# Fecal metabolites of iron-loaded mice after 7 Gy caesium-137 irradiation, negative-ion LC-MS

Mice were given intravenous iron dextran to model transfusional iron overload and then irradiated with 7 Gy of whole-body gamma rays in two fractions three hours apart. Their stool is compared with stool from iron-loaded mice that were not irradiated. Fecal metabolites reflect diet, host intestinal cells and gut bacteria.

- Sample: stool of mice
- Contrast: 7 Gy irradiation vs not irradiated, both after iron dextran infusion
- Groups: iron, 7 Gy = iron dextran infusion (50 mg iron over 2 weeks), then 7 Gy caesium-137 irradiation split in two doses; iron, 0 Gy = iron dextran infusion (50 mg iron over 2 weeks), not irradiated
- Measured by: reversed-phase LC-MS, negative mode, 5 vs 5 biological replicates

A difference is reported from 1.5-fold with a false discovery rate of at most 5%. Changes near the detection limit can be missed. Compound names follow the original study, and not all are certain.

Of 97 compounds compared, 2 were higher and 6 lower in “iron, 7 Gy” than in “iron, 0 Gy”.

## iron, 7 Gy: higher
molecule	factor
Biliverdin	6-fold
Serotonin	2.8-fold

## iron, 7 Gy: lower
molecule	factor
Glucose 6-phosphate or Glucose 1-phosphate or Fructose 6-phosphate	250-fold
dTMP	17-fold
6-Phosphogluconolactone	6.6-fold
Phosphate	5.3-fold
Sedoheptulose 1-phosphate	5.1-fold
Phosphoenolpyruvic acid	2.4-fold

Biliverdin, a product of heme breakdown, shows the largest increase; it could reflect altered heme handling or blood entering the gut after radiation injury. Sugar phosphates and related phosphorylated metabolites (hexose phosphates, 6-phosphogluconolactone, sedoheptulose 1-phosphate, dTMP, phosphoenolpyruvate) decrease, and the largest folds likely involve levels near detection.